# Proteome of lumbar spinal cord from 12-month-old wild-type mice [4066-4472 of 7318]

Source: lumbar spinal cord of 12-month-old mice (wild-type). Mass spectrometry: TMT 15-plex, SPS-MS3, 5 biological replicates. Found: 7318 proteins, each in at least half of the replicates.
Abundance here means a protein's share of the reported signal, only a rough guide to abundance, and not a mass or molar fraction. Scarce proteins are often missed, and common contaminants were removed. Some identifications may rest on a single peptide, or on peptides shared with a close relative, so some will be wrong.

Jupiter microtubule associated homolog 1 (Jpt1): 15 ppm; Protein eva-1 homolog A (Eva1a): 15 ppm; SNW domain-containing protein 1 (Snw1): 15 ppm; Lysophospholipase-like protein 1 (Lyplal1): 15 ppm; Polyadenylate-binding protein 2 (Pabpn1): 15 ppm; Ral GTPase-activating protein subunit alpha-1 (Ralgapa1): 15 ppm; E3 ubiquitin-protein ligase RBX1 (Rbx1): 15 ppm; Pre-B-cell leukemia transcription factor-interacting protein 1 (Pbxip1): 15 ppm; DOMON domain-containing protein FRRS1L (Frrs1l): 15 ppm; Phosphatidylinositol 4,5-bisphosphate 3-kinase catalytic subunit beta isoform (Pik3cb): 15 ppm; RNA-binding protein 26 (Rbm26): 15 ppm; Coiled-coil-helix-coiled-coil-helix domain-containing protein 7 (Chchd7): 15 ppm; SWI/SNF-related matrix-associated actin-dependent regulator of chromatin subfamily A member 2 (Smarca2): 15 ppm; Death-associated protein kinase 3 (Dapk3): 15 ppm; Transcription termination factor 2, mitochondrial (Mterf2): 15 ppm; ATP-dependent zinc metalloprotease YME1L1 (Yme1l1): 15 ppm; Elongator complex protein 5 (Elp5): 15 ppm.
Claudin-19 (Cldn19): 15 ppm; Lysophosphatidic acid receptor 1 (Lpar1): 15 ppm; WD repeat domain phosphoinositide-interacting protein 4 (Wdr45): 15 ppm; Activating signal cointegrator 1 (Trip4): 15 ppm; Sister chromatid cohesion protein PDS5 homolog B (Pds5b): 14 ppm; N-acylneuraminate-9-phosphatase (Nanp): 14 ppm; Sodium- and chloride-dependent GABA transporter 2 (Slc6a13): 14 ppm; PRKCA-binding protein (Pick1): 14 ppm; Phosphatidylinositol 4,5-bisphosphate 3-kinase catalytic subunit alpha isoform (Pik3ca): 14 ppm; Neudesin (Nenf): 14 ppm; Store-operated calcium entry-associated regulatory factor (Saraf): 14 ppm; High mobility group nucleosome-binding domain-containing protein 3 (Hmgn3): 14 ppm; Kinase suppressor of Ras 1 (Ksr1): 14 ppm; Ubiquitin carboxyl-terminal hydrolase 47 (Usp47): 14 ppm; Probable leucine--tRNA ligase, mitochondrial (Lars2): 14 ppm; Acidic fibroblast growth factor intracellular-binding protein (Fibp): 14 ppm; Lys-63-specific deubiquitinase BRCC36 (Brcc3): 14 ppm.
Calmegin (Clgn): 14 ppm; F-box/LRR-repeat protein 16 (Fbxl16): 14 ppm; Mitochondrial basic amino acids transporter (Slc25a29): 14 ppm; MICAL-like protein 2 (Micall2): 14 ppm; Tubulin polyglutamylase complex subunit 2 (Tpgs2): 14 ppm; E3 ubiquitin-protein ligase listerin (Ltn1): 14 ppm; InaD-like protein (Patj): 14 ppm; Probable E3 ubiquitin-protein ligase IRF2BPL (Irf2bpl): 14 ppm; Myoglobin (Mb): 14 ppm; Mitochondrial coenzyme A transporter SLC25A42 (Slc25a42): 14 ppm; Alpha-ketoglutarate-dependent dioxygenase FTO (Fto): 14 ppm; N-acetyltaurine hydrolase (Pter): 14 ppm; SAFB-like transcription modulator (Sltm): 14 ppm; E3 ubiquitin-protein ligase RNF181 (Rnf181): 14 ppm; Serine/arginine repetitive matrix protein 1 (Srrm1): 14 ppm; Small integral membrane protein 8 (Smim8): 14 ppm; Angiotensinogen (Agt): 14 ppm.
FACT complex subunit SSRP1 (Ssrp1): 14 ppm; TBC1 domain family member 22A (Tbc1d22a): 14 ppm; Integrin alpha-1 (Itga1): 14 ppm; WD repeat-containing protein 20 (Wdr20): 14 ppm; Dolichyl-diphosphooligosaccharide--protein glycosyltransferase subunit TUSC3 (Tusc3): 14 ppm; Ubiquitin-conjugating enzyme E2 H (Ube2h): 14 ppm; E3 ubiquitin-protein ligase Itchy (Itch): 14 ppm; Small ribosomal subunit protein uS7m (Mrps7): 14 ppm; Phospholipase D2 (Pld2): 14 ppm; E3 ubiquitin-protein ligase HECW2 (Hecw2): 14 ppm; Syntaxin-5 (Stx5): 14 ppm; Cytohesin-3 (Cyth3): 14 ppm; Leucine-rich repeat-containing protein 4B (Lrrc4b): 14 ppm; RUN and FYVE domain-containing protein 1 (Rufy1): 14 ppm; Signal transducer and activator of transcription 5B (Stat5b): 14 ppm; Urocanate hydratase (Uroc1): 14 ppm; DENN domain-containing protein 10 (Dennd10): 14 ppm.
Formin-binding protein 1-like (Fnbp1l): 14 ppm; Bridge-like lipid transfer protein family member 2 (Bltp2): 14 ppm; Alkaline phosphatase, tissue-nonspecific isozyme (Alpl): 14 ppm; Progranulin (Grn): 14 ppm; E3 ubiquitin-protein ligase HECW1 (Hecw1): 14 ppm; Procathepsin L (Ctsl): 14 ppm; Ubiquitin-like protein ISG15 (Isg15): 14 ppm; Cadherin-1 (Cdh1): 14 ppm; N-acylglucosamine 2-epimerase (Renbp): 14 ppm; AN1-type zinc finger protein 2B (Zfand2b): 14 ppm; Large ribosomal subunit protein uL18m (Mrpl18): 14 ppm; Solute carrier family 22 member 17 (Slc22a17): 14 ppm; tRNA N6-adenosine threonylcarbamoyltransferase (Osgep): 14 ppm; N6-Methyl-AMP deaminase (Mapda): 14 ppm; Cytokine receptor-like factor 3 (Crlf3): 14 ppm; Elongator complex protein 6 (Elp6): 14 ppm; Eukaryotic peptide chain release factor GTP-binding subunit ERF3B (Gspt2): 14 ppm.
Coatomer subunit zeta-1 (Copz1): 14 ppm; Serine/threonine-protein phosphatase 6 regulatory subunit 1 (Ppp6r1): 14 ppm; Large ribosomal subunit protein mL66 (Mrps18a): 14 ppm; Galactocerebrosidase (Galc): 14 ppm; Potassium voltage-gated channel subfamily A member 7 (Kcna7): 14 ppm; Lysosomal acid glucosylceramidase (Gba1): 14 ppm; Protein N-terminal glutamine amidohydrolase (Ntaq1): 14 ppm; Large ribosomal subunit protein uL13m (Mrpl13): 14 ppm; NAD-capped RNA hydrolase NUDT12 (Nudt12): 14 ppm; Complement decay-accelerating factor, GPI-anchored (Cd55): 14 ppm; Protein shisa-6 (Shisa6): 14 ppm; Protein FAM234A (Fam234a): 14 ppm; Small nuclear ribonucleoprotein F (Snrpf): 14 ppm; Phospholysine phosphohistidine inorganic pyrophosphate phosphatase (Lhpp): 14 ppm; Membrane-associated guanylate kinase, WW and PDZ domain-containing protein 3 (Magi3): 14 ppm; Interferon-induced protein with tetratricopeptide repeats 3 (Ifit3): 14 ppm; Integrin alpha-3 (Itga3): 14 ppm.
Synapse-associated protein 1 (Syap1): 14 ppm; Cytochrome P450 2J6 (Cyp2j6): 14 ppm; Junction-mediating and -regulatory protein (Jmy): 14 ppm; Proton-coupled zinc antiporter SLC30A1 (Slc30a1): 14 ppm; Transmembrane protein 106B (Tmem106b): 14 ppm; Sodium-dependent serotonin transporter (Slc6a4): 14 ppm; Phosphorylase b kinase gamma catalytic chain, skeletal muscle/heart isoform (Phkg1): 14 ppm; Zinc finger protein 512 (Znf512): 14 ppm; Gamma-butyrobetaine dioxygenase (Bbox1): 14 ppm; Mitofusin-1 (Mfn1): 14 ppm; Sodium/potassium-transporting ATPase subunit gamma (Fxyd2): 14 ppm; DCN1-like protein 3 (Dcun1d3): 14 ppm; Interferon regulatory factor 3 (Irf3): 14 ppm; Large ribosomal subunit protein mL49 (Mrpl49): 14 ppm; Breakpoint cluster region protein (Bcr): 14 ppm; Endoplasmic reticulum lectin 1 (Erlec1): 14 ppm; Dedicator of cytokinesis protein 4 (Dock4): 14 ppm.
ATP-dependent RNA helicase DHX29 (Dhx29): 14 ppm; ER membrane protein complex subunit 4 (Emc4): 14 ppm; PCI domain-containing protein 2 (Pcid2): 14 ppm; Diacylglycerol lipase-alpha (Dagla): 14 ppm; WAS/WASL-interacting protein family member 3 (Wipf3): 14 ppm; Nucleoporin p58/p45 (Nup58): 14 ppm; Alpha-catulin (Ctnnal1): 14 ppm; Small integral membrane protein 20 (Smim20): 14 ppm; Phosphatidylinositol-3-phosphate phosphatase MTMR7 (Mtmr7): 14 ppm; Protein CREG1 (Creg1): 14 ppm; N-acylethanolamine-hydrolyzing acid amidase (Naaa): 14 ppm; Hephaestin (Heph): 14 ppm; Ras-related GTP-binding protein A (Rraga): 14 ppm; SH3 and multiple ankyrin repeat domains protein 2 (Shank2): 14 ppm; Proteasome activator complex subunit 3 (Psme3): 13 ppm; Glutathione S-transferase theta-2 (Gstt2): 13 ppm; Complement C4-B (C4b): 13 ppm.
Enhancer of mRNA-decapping protein 3 (Edc3): 13 ppm; Galectin-9 (Lgals9): 13 ppm; E3 ubiquitin-protein ligase Praja-2 (Pja2): 13 ppm; Methylmalonyl-CoA epimerase, mitochondrial (Mcee): 13 ppm; Actin-like protein 6B (Actl6b): 13 ppm; Methionine synthase (Mtr): 13 ppm; Translocation protein SEC63 homolog (Sec63): 13 ppm; Iron-sulfur cluster co-chaperone protein HscB (Hscb): 13 ppm; Amyloid beta precursor protein binding family B member 2 (Apbb2): 13 ppm; Porphobilinogen deaminase (Hmbs): 13 ppm; Myeloid-derived growth factor (Mydgf): 13 ppm; Bcl-2-like protein 1 (Bcl2l1): 13 ppm; RIMS-binding protein 2 (Rimbp2): 13 ppm; Lysosomal cobalamin transport escort protein LMBD1 (Lmbrd1): 13 ppm; N-terminal EF-hand calcium-binding protein 1 (Necab1): 13 ppm; F-BAR domain only protein 2 (Fcho2): 13 ppm; Membrane-associated phosphatidylinositol transfer protein 2 (Pitpnm2): 13 ppm.
5-formyltetrahydrofolate cyclo-ligase (Mthfs): 13 ppm; Tudor domain-containing protein 7 (Tdrd7): 13 ppm; Gamma-aminobutyric acid receptor subunit beta-1 (Gabrb1): 13 ppm; Dedicator of cytokinesis protein 11 (Dock11): 13 ppm; FACT complex subunit SPT16 (Supt16h): 13 ppm; Translation factor Guf1, mitochondrial (Guf1): 13 ppm; Glomulin (Glmn): 13 ppm; Alpha-2-antiplasmin (Serpinf2): 13 ppm; Presenilin-associated rhomboid-like protein, mitochondrial (Parl): 13 ppm; Gamma-tubulin complex component 2 (Tubgcp2): 13 ppm; PDZ and LIM domain protein 4 (Pdlim4): 13 ppm; Cx9C motif-containing protein 4 (Cmc4): 13 ppm; Paralemmin-3 (Palm3): 13 ppm; Rho GTPase-activating protein 12 (Arhgap12): 13 ppm; H/ACA ribonucleoprotein complex subunit 1 (Gar1): 13 ppm; Synaptic vesicle 2-related protein (Svop): 13 ppm; Autophagy-related protein 16-1 (Atg16l1): 13 ppm.
Transient receptor potential cation channel subfamily M member 1 (Trpm1): 13 ppm; NTF2-related export protein 2 (Nxt2): 13 ppm; H(+)/Cl(-) exchange transporter 6 (Clcn6): 13 ppm; EF-hand calcium-binding domain-containing protein 5 (Efcab5): 13 ppm; Calsenilin (Kcnip3): 13 ppm; Mitochondrial import inner membrane translocase subunit Tim21 (Timm21): 13 ppm; A-kinase anchor protein 7 isoform gamma (Akap7): 13 ppm; Protein-L-isoaspartate O-methyltransferase domain-containing protein 1 (Pcmtd1): 13 ppm; Glucose-6-phosphatase 3 (G6pc3): 13 ppm; Echinoderm microtubule-associated protein-like 4 (Eml4): 13 ppm; Apoptosis-stimulating of p53 protein 1 (Ppp1r13b): 13 ppm; Threonine--tRNA ligase, mitochondrial (Tars2): 13 ppm; Spastin (Spast): 13 ppm; Cystine/glutamate transporter (Slc7a11): 13 ppm; Mitogen-activated protein kinase kinase kinase 20 (Map3k20): 13 ppm; Receptor-type tyrosine-protein phosphatase epsilon (Ptpre): 13 ppm; Axin interactor, dorsalization-associated protein (Aida): 13 ppm.
Receptor expression-enhancing protein 3 (Reep3): 13 ppm; PRELI domain containing protein 3A (Prelid3a): 13 ppm; Vam6/Vps39-like protein (Vps39): 13 ppm; Cytoplasmic protein NCK2 (Nck2): 13 ppm; VPS9 domain-containing protein 1 (Vps9d1): 13 ppm; Kinesin light chain 4 (Klc4): 13 ppm; Glutamate receptor ionotropic, NMDA 2D (Grin2d): 13 ppm; Optineurin (Optn): 13 ppm; Splicing factor 3B subunit 6 (Sf3b6): 13 ppm; Lysophosphatidylcholine acyltransferase 1 (Lpcat1): 13 ppm; Transmembrane and coiled-coil domains protein 1 (Tmcc1): 13 ppm; MOB kinase activator 3B (Mob3b): 13 ppm; Cell division cycle and apoptosis regulator protein 1 (Ccar1): 13 ppm; Large ribosomal subunit protein mL53 (Mrpl53): 13 ppm; Spliceosome-associated protein CWC15 homolog (Cwc15): 13 ppm; SNARE-associated protein Snapin (Snapin): 13 ppm; Signal peptidase complex subunit 1 (Spcs1): 13 ppm.
Protein spire homolog 1 (Spire1): 13 ppm; Metal transporter CNNM1 (Cnnm1): 13 ppm; Synergin gamma (Synrg): 13 ppm; Calcium/calmodulin-dependent protein kinase type 1B (Pnck): 13 ppm; Protein phosphatase 1 regulatory subunit 16A (Ppp1r16a): 13 ppm; Aladin (Aaas): 13 ppm; Armadillo repeat-containing protein 8 (Armc8): 13 ppm; Probable aminopeptidase NPEPL1 (Npepl1): 13 ppm; DEP domain-containing mTOR-interacting protein (Deptor): 13 ppm; Transmembrane 9 superfamily member 3 (Tm9sf3): 13 ppm; Myotubularin-related protein 13 (Sbf2): 13 ppm; MAM domain-containing glycosylphosphatidylinositol anchor protein 2 (Mdga2): 13 ppm; Kinesin-like protein KIF3C (Kif3c): 13 ppm; Conserved oligomeric Golgi complex subunit 6 (Cog6): 13 ppm; Regulator of G-protein signaling 7-binding protein (Rgs7bp): 13 ppm; Dehydrogenase/reductase SDR family member 11 (Dhrs11): 13 ppm; 3-keto-steroid reductase/17-beta-hydroxysteroid dehydrogenase 7 (Hsd17b7): 13 ppm.
Myosin light chain kinase, smooth muscle (Mylk): 13 ppm; Glutamate receptor ionotropic, NMDA 2A (Grin2a): 13 ppm; Sphingomyelin phosphodiesterase 2 (Smpd2): 13 ppm; A-type potassium channel modulatory protein KCNIP1 (Kcnip1): 13 ppm; Mitochondrial antiviral-signaling protein (Mavs): 13 ppm; Ubiquitin carboxyl-terminal hydrolase 25 (Usp25): 13 ppm; Poly(A) RNA polymerase, mitochondrial (Mtpap): 13 ppm; Arylsulfatase G (Arsg): 13 ppm; Autophagy-related protein 9A (Atg9a): 13 ppm; Signal recognition particle 14 kDa protein (Srp14): 13 ppm; Chloride channel CLIC-like protein 1 (Clcc1): 13 ppm; Carbonic anhydrase 4 (Ca4): 13 ppm; Pleckstrin homology domain-containing family O member 2 (Plekho2): 13 ppm; 28S rRNA (cytosine-C(5))-methyltransferase (Nop2): 13 ppm; Adhesion G protein-coupled receptor L1 (Adgrl1): 13 ppm; E3 ubiquitin-protein ligase UBR2 (Ubr2): 13 ppm; MANSC domain-containing protein 4 (Mansc4): 13 ppm.
Large ribosomal subunit protein mL44 (Mrpl44): 13 ppm; Guanine nucleotide-binding protein G(I)/G(S)/G(O) subunit gamma-11 (Gng11): 13 ppm; Cordon-bleu protein-like 1 (Cobll1): 13 ppm; Ribosomal protein S6 kinase beta-1 (Rps6kb1): 13 ppm; Serine/threonine-protein phosphatase 2A 56 kDa regulatory subunit alpha isoform (Ppp2r5a): 13 ppm; Caspase-3 (Casp3): 13 ppm; Double zinc ribbon and ankyrin repeat-containing protein 1 (Dzank1): 13 ppm; E3 ubiquitin-protein transferase MAEA (Maea): 13 ppm; Ankyrin repeat domain-containing protein 34B (Ankrd34b): 13 ppm; Coiled-coil domain-containing protein 9 (Ccdc9): 13 ppm; Transcription initiation factor IIA subunit 2 (Gtf2a2): 13 ppm; N-acetylglucosamine-6-sulfatase (Gns): 12 ppm; Inter alpha-trypsin inhibitor, heavy chain 4 (Itih4): 12 ppm; Phagosome assembly factor 1 (Phaf1): 12 ppm; Regulating synaptic membrane exocytosis protein 2 (Rims2): 12 ppm; Alpha-aminoadipic semialdehyde synthase, mitochondrial (Aass): 12 ppm; Chloride channel protein 2 (Clcn2): 12 ppm.
Chitobiosyldiphosphodolichol beta-mannosyltransferase (Alg1): 12 ppm; Valine--tRNA ligase, mitochondrial (Vars2): 12 ppm; Dual specificity tyrosine-phosphorylation-regulated kinase 1A (Dyrk1a): 12 ppm; Zinc finger CCCH domain-containing protein 15 (Zc3h15): 12 ppm; Oligophrenin-1 (Ophn1): 12 ppm; Sterile alpha motif domain-containing protein 14 (Samd14): 12 ppm; LEM domain-containing protein 2 (Lemd2): 12 ppm; Cadherin-20 (Cdh20): 12 ppm; SAM and SH3 domain-containing protein 1 (Sash1): 12 ppm; CD2 antigen cytoplasmic tail-binding protein 2 (Cd2bp2): 12 ppm; Histone H1.3 (H1-3): 12 ppm; Beta-galactosidase (Glb1): 12 ppm; Gigaxonin (Gan): 12 ppm; Protein phosphatase 1L (Ppm1l): 12 ppm; Merlin (Nf2): 12 ppm; Focal adhesion kinase 1 (Ptk2): 12 ppm; ADP-ribosylation factor GTPase-activating protein 3 (Arfgap3): 12 ppm.
Large ribosomal subunit protein uL30m (Mrpl30): 12 ppm; NADH-ubiquinone oxidoreductase chain 3 (mt-Nd3): 12 ppm; Ras-related protein Rab-15 (Rab15): 12 ppm; Tubulin alpha-1C chain (Tuba1c): 12 ppm; Deoxyguanosine kinase, mitochondrial (Dguok): 12 ppm; Splicing factor 45 (Rbm17): 12 ppm; HCLS1-binding protein 3 (Hs1bp3): 12 ppm; Transmembrane protein 186 (Tmem186): 12 ppm; Neutrophilic granule protein (Ngp): 12 ppm; Methylosome protein WDR77 (Wdr77): 12 ppm; STE20-related kinase adapter protein alpha (Strada): 12 ppm; Xaa-Pro aminopeptidase 3 (Xpnpep3): 12 ppm; DNA topoisomerase 1 (Top1): 12 ppm; Steroid receptor RNA activator 1 (Sra1): 12 ppm; Potassium voltage-gated channel subfamily KQT member 2 (Kcnq2): 12 ppm; P2Y purinoceptor 12 (P2ry12): 12 ppm; Aldehyde oxidase 1 (Aox1): 12 ppm.
Glycerol-3-phosphate acyltransferase 3 (Gpat3): 12 ppm; Apolipoprotein A-II (Apoa2): 12 ppm; Zinc phosphodiesterase ELAC protein 1 (Elac1): 12 ppm; Ectonucleotide pyrophosphatase/phosphodiesterase family member 5 (Enpp5): 12 ppm; Ras-related protein Rap-2c (Rap2c): 12 ppm; Brain and acute leukemia cytoplasmic protein (Baalc): 12 ppm; WD repeat-containing protein 26 (Wdr26): 12 ppm; Disabled homolog 2-interacting protein (Dab2ip): 12 ppm; Semaphorin-4A (Sema4a): 12 ppm; Beta-secretase 1 (Bace1): 12 ppm; F-box only protein 44 (Fbxo44): 12 ppm; Diacylglycerol kinase iota (Dgki): 12 ppm; Protein Niban 1 (Niban1): 12 ppm; Lysosomal acid phosphatase (Acp2): 12 ppm; Ceramide transfer protein (Cert1): 12 ppm; E3 ubiquitin-protein ligase CBL (Cbl): 12 ppm; Extracellular superoxide dismutase [Cu-Zn] (Sod3): 12 ppm.
Protein CutA (Cuta): 12 ppm; Ganglioside GM2 activator (Gm2a): 12 ppm; Heat shock 70 kDa protein 13 (Hspa13): 12 ppm; Mesoderm-specific transcript protein (Mest): 12 ppm; Renin receptor (Atp6ap2): 12 ppm; Protein phosphatase 1 regulatory subunit 3F (Ppp1r3f): 12 ppm; Golgi phosphoprotein 3 (Golph3): 12 ppm; Microsomal glutathione S-transferase 1 (Mgst1): 12 ppm; RCC1 and BTB domain-containing protein 1 (Rcbtb1): 12 ppm; Protein argonaute-3 (Ago3): 12 ppm; Myosin regulatory light chain 11 (Myl11): 12 ppm; Mitogen-activated protein kinase kinase kinase kinase 2 (Map4k2): 12 ppm; Kelch-like protein 11 (Klhl11): 12 ppm; Dysferlin (Dysf): 12 ppm; Syntaxin-17 (Stx17): 12 ppm; Vacuolar protein sorting-associated protein 26C (Vps26c): 12 ppm; Proteasome assembly chaperone 2 (Psmg2): 12 ppm.
F-box/LRR-repeat protein 4 (Fbxl4): 12 ppm; Calcium load-activated calcium channel (Tmco1): 12 ppm; Target of rapamycin complex 2 subunit MAPKAP1 (Mapkap1): 12 ppm; Double-stranded RNA-specific editase 1 (Adarb1): 12 ppm; Glypican-6 (Gpc6): 12 ppm; Phospholipid phosphatase-related protein type 1 (Plppr1): 12 ppm; LanC-like protein 3 (Lancl3): 12 ppm; Protein unc-119 homolog A (Unc119): 12 ppm; Large ribosomal subunit protein mL54 (Mrpl54): 12 ppm; Serine/threonine-protein kinase PAK 5 (Pak5): 12 ppm; Hormone-sensitive lipase (Lipe): 12 ppm; Solute carrier family 41 member 3 (Slc41a3): 12 ppm; Myb-binding protein 1A (Mybbp1a): 12 ppm; Serine/threonine-protein kinase 32C (Stk32c): 12 ppm; Mid1-interacting protein 1 (Mid1ip1): 12 ppm; Nuclear pore complex protein Nup98-Nup96 (Nup98): 12 ppm; Tyrosine-protein kinase BAZ1B (Baz1b): 12 ppm.
Thiosulfate sulfurtransferase/rhodanese-like domain-containing protein 3 (Tstd3): 12 ppm; Beta-2-microglobulin (B2m): 12 ppm; Mitochondrial dynamics protein MID51 (Mief1): 12 ppm; Protein orai-2 (Orai2): 12 ppm; Zinc transporter ZIP10 (Slc39a10): 12 ppm; Calcium-dependent secretion activator 2 (Cadps2): 12 ppm; EGF-containing fibulin-like extracellular matrix protein 1 (Efemp1): 12 ppm; Hydroxyacid-oxoacid transhydrogenase, mitochondrial (Adhfe1): 12 ppm; Tax1-binding protein 1 homolog (Tax1bp1): 12 ppm; Upstream-binding protein 1 (Ubp1): 12 ppm; Ephrin type-A receptor 4 (Epha4): 12 ppm; Protein Njmu-R1 (Q9CYI0): 12 ppm; Nitric oxide synthase 3 (Nos3): 12 ppm; Tubulin polyglutamylase complex subunit 1 (Tpgs1): 12 ppm; Angiotensin-converting enzyme (Ace): 12 ppm; Tetratricopeptide repeat protein 19, mitochondrial (Ttc19): 12 ppm; TBC1 domain family member 4 (Tbc1d4): 12 ppm.
AP-3 complex subunit beta-1 (Ap3b1): 12 ppm; Serine/threonine-protein kinase 25 (Stk25): 12 ppm; Sarcoplasmic/endoplasmic reticulum calcium ATPase 1 (Atp2a1): 12 ppm; RAC-beta serine/threonine-protein kinase (Akt2): 12 ppm; Thrombospondin type-1 domain-containing protein 7A (Thsd7a): 12 ppm; Peptidyl-prolyl cis-trans isomerase FKBP9 (Fkbp9): 12 ppm; C2 domain-containing protein 2 (C2cd2): 12 ppm; Cannabinoid receptor 1 (Cnr1): 12 ppm; LysM and putative peptidoglycan-binding domain-containing protein 2 (Lysmd2): 12 ppm; Ethanolamine kinase 1 (Etnk1): 12 ppm; Cell death regulator Aven (Aven): 12 ppm; Complex III assembly factor LYRM7 (Lyrm7): 12 ppm; Proteasome subunit beta type-8 (Psmb8): 12 ppm; E3 ubiquitin-protein ligase RNF31 (Rnf31): 12 ppm; Adenylate cyclase type 3 (Adcy3): 12 ppm; Large ribosomal subunit protein uL16m (Mrpl16): 12 ppm; Homer protein homolog 3 (Homer3): 12 ppm.
Cholinephosphotransferase 1 (Chpt1): 12 ppm; Interleukin-6 receptor subunit beta (Il6st): 12 ppm; Alkyldihydroxyacetonephosphate synthase, peroxisomal (Agps): 12 ppm; Vesicle transport protein SEC20 (Bnip1): 12 ppm; TGF-beta-activated kinase 1 and MAP3K7-binding protein 1 (Tab1): 12 ppm; SWI/SNF-related matrix-associated actin-dependent regulator of chromatin subfamily B member 1 (Smarcb1): 12 ppm; Uridine phosphorylase 1 (Upp1): 12 ppm; SUN domain-containing protein 2 (Sun2): 12 ppm; FHF complex subunit HOOK interacting protein 2A (Fhip2a): 12 ppm; TP53-binding protein 1 (Tp53bp1): 12 ppm; Pantothenate kinase 2, mitochondrial (Pank2): 12 ppm; Transforming growth factor-beta receptor-associated protein 1 (Tgfbrap1): 12 ppm; Oxygen-dependent coproporphyrinogen-III oxidase, mitochondrial (Cpox): 12 ppm; Selenocysteine lyase (Scly): 12 ppm; Glycogen phosphorylase, liver form (Pygl): 12 ppm; Ubiquitin carboxyl-terminal hydrolase 11 (Usp11): 12 ppm; tRNA (guanine(6)-N(2))-methyltransferase THUMP3 (Thumpd3): 12 ppm.
DBIRD complex subunit ZNF326 (Znf326): 12 ppm; ADP-ribosylation factor-like protein 15 (Arl15): 12 ppm; 45 kDa calcium-binding protein (Sdf4): 12 ppm; Conserved oligomeric Golgi complex subunit 7 (Cog7): 12 ppm; Iron-sulfur cluster assembly factor IBA57, mitochondrial (Iba57): 12 ppm; E3 ubiquitin-protein ligase makorin-2 (Mkrn2): 12 ppm; RAD50-interacting protein 1 (Rint1): 12 ppm; Small ribosomal subunit protein mS25 (Mrps25): 12 ppm; Stromal cell-derived factor 2-like protein 1 (Sdf2l1): 12 ppm; Ragulator complex protein LAMTOR2 (Lamtor2): 12 ppm; Protein arginine N-methyltransferase 7 (Prmt7): 12 ppm; Teneurin-4 (Tenm4): 12 ppm; Galactosylgalactosylxylosylprotein 3-beta-glucuronosyltransferase 3 (B3gat3): 12 ppm; Integrin alpha-11 (Itga11): 12 ppm; Uncharacterized protein C11orf96 homolog (Ag2): 12 ppm; ATP-binding cassette sub-family A member 7 (Abca7): 11 ppm.